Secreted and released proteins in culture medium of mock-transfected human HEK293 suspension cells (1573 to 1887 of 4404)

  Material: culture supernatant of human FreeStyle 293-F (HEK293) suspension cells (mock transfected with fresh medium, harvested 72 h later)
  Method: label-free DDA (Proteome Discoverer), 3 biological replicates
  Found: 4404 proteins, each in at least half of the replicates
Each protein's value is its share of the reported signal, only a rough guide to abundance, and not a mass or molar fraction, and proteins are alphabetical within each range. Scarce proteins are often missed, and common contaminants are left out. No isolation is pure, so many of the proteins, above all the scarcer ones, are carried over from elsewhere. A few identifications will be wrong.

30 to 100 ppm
ABCD3; ABCF2; ACOT13: annotated in: cytoplasm and cytosol; ACYP1; ADAM17; ADAMTS15: annotated in: secreted and extracellular space; ADAR: annotated in: cytoplasm and nucleus; ADGRB3: annotated in: cell membrane; AGFG1: annotated in: nucleus and cytoplasmic vesicle; AIMP2: annotated in: cytoplasm and cytosol; AKT1: annotated in: cytoplasm and nucleus; ALDH18A1: annotated in: mitochondrion.
ALKBH5: annotated in: nucleus; ANOS1: annotated in: cell membrane and secreted; ARF4: annotated in: Golgi and membrane; ARHGAP1: annotated in: cytoplasm; ARHGEF40: annotated in: cytoplasm; ARIH1: annotated in: cytoplasm and nucleus; ARL2: annotated in: mitochondrion and cytoplasm; ASCC1; ASF1A: annotated in: nucleus and chromosome; ASMTL; ASPSCR1: annotated in: endomembrane system and endoplasmic reticulum; ASS1: annotated in: cytoplasm and cytosol.
ATAD5: annotated in: nucleus; ATF6B: annotated in: endoplasmic reticulum and nucleus; ATOX1; ATP6V0D1; BAG2; BAG3: annotated in: nucleus and cytoplasm; BCAM; BCHE; BMP3: annotated in: secreted; BROX: annotated in: nucleus; C17orf58; C1RL: annotated in: secreted.
CAMK1: annotated in: cytoplasm and nucleus; CAMK2D: annotated in: cell membrane and sarcolemma; CAND2: annotated in: nucleus; CARHSP1: annotated in: cytoplasm and p-body; CASC3: annotated in: cytoplasm and perinuclear region; CASP3: annotated in: cytoplasm; CBX5: annotated in: nucleus and chromosome; CCAR2: annotated in: nucleus and cytoplasm; CCDC50: annotated in: cytoplasm; CCDC6: annotated in: cytoplasm and cytoskeleton; CCN1: annotated in: secreted; CDC2L2.
CDKN2A: annotated in: cytoplasm and nucleus; CHRD: annotated in: secreted; CHST10: annotated in: Golgi; CIP2A; CLASP2; CMTR1: annotated in: nucleus; COL4A3: annotated in: secreted and extracellular space; COL4A6: annotated in: secreted and extracellular space; CRTAP: annotated in: secreted and extracellular space; CSNK2B: annotated in: nucleus; CSRP2: annotated in: nucleus; CSTF1: annotated in: nucleus.
CSTF2: annotated in: nucleus; CTBP1: annotated in: cytoplasm and nucleus; CTNND1; CUL5: annotated in: nucleus; CXCL16; CXCR4: annotated in: cell membrane and cell junction; CYB5R3: annotated in: endoplasmic reticulum and mitochondrion; CYFIP2; DBR1: annotated in: nucleus; DCAF1: annotated in: cytoplasm and nucleus; DCPS: annotated in: cytoplasm and nucleus; DCTN3.
DCTN4: annotated in: cytoplasm and cytoskeleton; DDAH2: annotated in: cytoplasm and mitochondrion; DDI2: annotated in: cytoplasm and cytosol; DHX36: annotated in: nucleus and cytoplasm; DIABLO: annotated in: mitochondrion and cytoplasm; DIP2B: annotated in: cell projection and dendrite; DIPK2A: annotated in: cytoplasmic vesicle and copi-coated vesicle; DLG1; DNAAF2: annotated in: cytoplasm and dynein axonemal particle; DNAJC3: annotated in: endoplasmic reticulum; DYNLL2: annotated in: cytoplasm and cytoskeleton; ECH1: annotated in: mitochondrion and peroxisome.
ECI1: annotated in: mitochondrion; ELAC2: annotated in: mitochondrion and nucleus; EMC1: annotated in: endoplasmic reticulum; ENOPH1: annotated in: cytoplasm and nucleus; ENSA; EPB41: annotated in: cytoplasm and cytoskeleton; EPN1: annotated in: cytoplasm and cell membrane; ERAP1: annotated in: endoplasmic reticulum; ERP29: annotated in: endoplasmic reticulum and melanosome; EXOC7: annotated in: cytoplasm and cytosol; EXOSC10: annotated in: cytoplasm and nucleus; EXOSC2: annotated in: cytoplasm and nucleus.
EXOSC4: annotated in: cytoplasm and nucleus; EXOSC7: annotated in: nucleus and nucleolus; EXOSC9: annotated in: cytoplasm and nucleus; FAM98B: annotated in: nucleus and cytoplasm; FBXO22: annotated in: cytoplasm and nucleus; FNTA; FURIN: annotated in: Golgi and cell membrane; GALNT12: annotated in: Golgi; GEMIN5: annotated in: nucleus and nucleoplasm; GET3: annotated in: cytoplasm and endoplasmic reticulum; GGA1: annotated in: Golgi and endosome membrane; GIPC1: annotated in: cytoplasm and membrane.
GLB1: annotated in: lysosome and cytoplasm; GMPPB: annotated in: cytoplasm; GNA11: annotated in: cell membrane and cytoplasm; GNA13: annotated in: cell membrane and melanosome; GNAS: annotated in: cell membrane and apical cell membrane; GNG5: annotated in: cell membrane; GOLGB1: annotated in: Golgi; GPC1: annotated in: cell membrane and endosome; GPC4: annotated in: cell membrane and secreted; GRN: annotated in: secreted and lysosome; GTF2F1: annotated in: nucleus; GTF3C1: annotated in: nucleus.
GTPBP1: annotated in: cytoplasm; GYS1; H1-10: annotated in: nucleus and chromosome; HADHA: annotated in: mitochondrion; HDDC3; HDGFL2: annotated in: nucleus and cytoplasm; HEBP1: annotated in: cytoplasm; HIKESHI: annotated in: cytoplasm and cytosol; HIP1: annotated in: cytoplasm and nucleus; HLTF: annotated in: cytoplasm and nucleus; HMGA2: annotated in: nucleus; HNRNPLL.
HNRNPUL2: annotated in: nucleus; HSDL2: annotated in: peroxisome and mitochondrion; HSPA1L; IFI30: annotated in: secreted and lysosome; IGF2BP3: annotated in: nucleus and cytoplasm; ITGB1: annotated in: cell membrane and cell projection; KDM3B: annotated in: nucleus; LCMT1; LDLR; LFNG: annotated in: Golgi; LIG1: annotated in: nucleus; LIG3: annotated in: mitochondrion and nucleus.
LIMA1: annotated in: cytoplasm and cell junction; LIPA; LIPG: annotated in: secreted; LMAN1: annotated in: endoplasmic reticulum and Golgi; LRRC59: annotated in: microsome membrane and endoplasmic reticulum; LUC7L3: annotated in: nucleus; LXN: annotated in: cytoplasm; LYPLA1: annotated in: cytoplasm and cell membrane; MACROH2A1: annotated in: nucleus and chromosome; MAN1A2: annotated in: Golgi; MAN1C1: annotated in: Golgi; MAP7: annotated in: cytoplasm and perinuclear region.
MAPK9: annotated in: cytoplasm and nucleus; MAPRE2: annotated in: cytoplasm and cytoskeleton; MARCKSL1: annotated in: cytoplasm and cytoskeleton; MID1: annotated in: cytoplasm and cytoskeleton; MMUT: annotated in: mitochondrion and cytoplasm; MORF4L2: annotated in: nucleus; MTA1; MTCH1: annotated in: mitochondrion; MTHFS: annotated in: cytoplasm; MYDGF: annotated in: secreted and endoplasmic reticulum; NAGK; NAPA: annotated in: cell membrane.
NCAPD3: annotated in: nucleus; NDRG3; NDUFS1: annotated in: mitochondrion; NECTIN2: annotated in: cell membrane; NIT1: annotated in: mitochondrion and cytoplasm; NLGN2: annotated in: cell membrane and postsynaptic cell membrane; NPPC: annotated in: secreted; NRAS: annotated in: cell membrane and Golgi; NRBP1: annotated in: cytoplasm and cell cortex; NT5C; NUDT1: annotated in: cytoplasm and cytosol; NUDT9: annotated in: mitochondrion.
NUP43: annotated in: chromosome and centromere; NUP50: annotated in: nucleus and nuclear pore complex; NXF1: annotated in: nucleus and nucleoplasm; OGFOD3: annotated in: membrane; OSBPL9: annotated in: late endosome membrane and Golgi; OSMR: annotated in: membrane; OXSR1: annotated in: cytoplasm; P4HA1: annotated in: endoplasmic reticulum; PABPN1: annotated in: nucleus and cytoplasm; PCDH1: annotated in: cell junction and cell membrane; PCDH9; PCSK1N: annotated in: secreted and Golgi.
PDCD10: annotated in: cytoplasm and Golgi; PDCD4: annotated in: nucleus and cytoplasm; PDCD6: annotated in: endoplasmic reticulum and cytoplasmic vesicle; PDCL3: annotated in: cytoplasm and perinuclear region; PDGFRL: annotated in: secreted; PDXDC1; PELP1: annotated in: nucleus and nucleolus; PITRM1: annotated in: mitochondrion; PKN2: annotated in: cytoplasm and nucleus; PLA2G15: annotated in: lysosome and secreted; PLAA: annotated in: nucleus and cytoplasm; PLEC: annotated in: cytoplasm and cytoskeleton.
PLOD2; PLXNA4: annotated in: cell membrane; PMPCA: annotated in: mitochondrion; PNN: annotated in: nucleus and cell junction; POLD2: annotated in: nucleus; POLDIP2: annotated in: mitochondrion and nucleus; POLG2: annotated in: mitochondrion; POMGNT1: annotated in: Golgi; PPIE: annotated in: nucleus; PPIL3; PPM1B; PPP6R3.
PQBP1: annotated in: nucleus and cytoplasmic granule; PRDX4: annotated in: cytoplasm and endoplasmic reticulum; PREPL: annotated in: cytoplasm and cytosol; PRMT3: annotated in: cytoplasm and cytosol; PROCR: annotated in: membrane; PRPF40A: annotated in: nucleus; PRPF6: annotated in: nucleus and nucleoplasm; PSMD9; PSME3IP1: annotated in: nucleus; PSME4: annotated in: cytoplasm and cytosol; PSMF1; PSMG3.
PTK2: annotated in: cell junction and focal adhesion; PURA: annotated in: nucleus; PUS7: annotated in: nucleus; QKI: annotated in: nucleus and cytoplasm; QNG1; RAB3GAP1: annotated in: cytoplasm and endoplasmic reticulum; RABGAP1: annotated in: cytoplasm and cytosol; RACGAP1: annotated in: nucleus and cytoplasm; RAD23A: annotated in: nucleus; RAE1: annotated in: cytoplasm and nucleus; RALA: annotated in: cell membrane and cleavage furrow; RBM25: annotated in: nucleus and cytoplasm.
RBM39: annotated in: nucleus; RGS10: annotated in: cytoplasm and cytosol; RHEB: annotated in: endomembrane system and lysosome; RIF1: annotated in: nucleus and chromosome; ROCK2: annotated in: cytoplasm and cell membrane; RPL35A: annotated in: cytoplasm; RPN1: annotated in: endoplasmic reticulum and melanosome; RPRD1A: annotated in: nucleus; RPRD1B: annotated in: nucleus; RPS6KA3; SART1: annotated in: nucleus; SCP2: annotated in: peroxisome and cytoplasm.
SCYL2: annotated in: cytoplasmic vesicle and clathrin-coated vesicle; SDSL; SEC23B: annotated in: cytoplasmic vesicle and copii-coated vesicle membrane; SEC24A: annotated in: cytoplasmic vesicle and copii-coated vesicle membrane; SEPTIN8: annotated in: cytoplasm and cytoskeleton; SERPINB1: annotated in: secreted and cytoplasm; SH3BGRL3: annotated in: cytoplasm and cytosol; SH3GLB1: annotated in: cytoplasm and Golgi; SHTN1: annotated in: perikaryon and cell projection; SKIC8: annotated in: nucleus and cytoplasm; SMAP; SNCA.
SNRPB2: annotated in: nucleus; SNW1: annotated in: nucleus; SNX1: annotated in: endosome membrane and Golgi; SNX27: annotated in: early endosome membrane and cytoplasm; SORT1: annotated in: Golgi and endosome membrane; SRP14: annotated in: cytoplasm; SRP9: annotated in: cytoplasm; SRSF5: annotated in: nucleus; ST3GAL6; ST6GAL1: annotated in: Golgi and secreted; STAM: annotated in: cytoplasm and early endosome membrane; STAT1: annotated in: cytoplasm and nucleus.
STAT3: annotated in: cytoplasm and nucleus; STUB1: annotated in: cytoplasm and nucleus; SUCLG2: annotated in: mitochondrion; SVEP1: annotated in: secreted and nucleus; TACC3: annotated in: cytoplasm and cytoskeleton; TARDBP: annotated in: nucleus and cytoplasm; TATDN1: annotated in: nucleus; TBL1XR1: annotated in: nucleus; TFCP2: annotated in: nucleus; THOC2: annotated in: nucleus and cytoplasm; THYN1: annotated in: nucleus; TIAL1: annotated in: nucleus and cytoplasm.
TIMP3: annotated in: secreted and extracellular space; TOLLIP: annotated in: cytoplasm and endosome; TOMM34: annotated in: cytoplasm and mitochondrion; TPD52L2; TPMT: annotated in: cytoplasm; TPP1: annotated in: lysosome and melanosome; TRMT1: annotated in: mitochondrion and nucleus; TSG101; TSR1: annotated in: nucleus and nucleolus; TTC38; TUBB3: annotated in: cytoplasm and cytoskeleton; U2SURP: annotated in: nucleus.
UBA5: annotated in: cytoplasm and nucleus; UBLCP1: annotated in: nucleus; UBQLN1: annotated in: cytoplasm and nucleus; UNC5C: annotated in: cell membrane and cell surface; USP39: annotated in: nucleus; UTP25: annotated in: nucleus and nucleolus; VPS26B: annotated in: cytoplasm and membrane; VWA1: annotated in: secreted and extracellular space; WASF2: annotated in: cytoplasm and cytoskeleton; WDHD1: annotated in: nucleus and nucleoplasm; WDR48: annotated in: nucleus and cytoplasm; WDR5: annotated in: nucleus.
XRCC1: annotated in: nucleus and chromosome; YME1L1: annotated in: mitochondrion; ZFR: annotated in: nucleus and cytoplasm.